== CG17271 Uncharacterized protein, isoform A in Drosophila melanogaster [Q9VDI5] ==

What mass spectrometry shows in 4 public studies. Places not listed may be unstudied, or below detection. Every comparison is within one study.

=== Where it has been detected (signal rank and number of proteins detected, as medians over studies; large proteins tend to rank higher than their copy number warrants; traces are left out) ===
- male accessory gland; no. 760 of 1600 (1 study)
- whole body; no. 1500 of 3100 (1 study)
- head; no. 2900 of 5300 (1 study)

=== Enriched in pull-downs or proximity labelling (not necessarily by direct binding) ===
- NeutrAvidin pull-downs of biotinylated proteins from fat body of Drosophila melanogaster larvae 6 h after wing imaginal disc ablation; Golgi Mgat2-TurboID vs cytosolic V5-TurboID labeling: 1300x (n=3)
- NeutrAvidin pull-downs of biotinylated proteins from fat body of Drosophila melanogaster larvae 6 h after wing imaginal disc ablation; ER BirA*G3-ER vs cytosolic V5-TurboID labeling: 620x (n=3)
- NeutrAvidin pull-downs of biotinylated proteins from fat body of Drosophila melanogaster larvae 6 h after wing imaginal disc ablation; Golgi Mgat2-TurboID vs lacZ without TurboID: quantified only in Golgi Mgat2-TurboID (n=3)
- NeutrAvidin pull-downs of biotinylated proteins from fat body of Drosophila melanogaster larvae 0 h after wing imaginal disc ablation; Golgi Mgat2-TurboID vs cytosolic V5-TurboID labeling: quantified only in Golgi Mgat2-TurboID (n=3); this study has 4 more such comparisons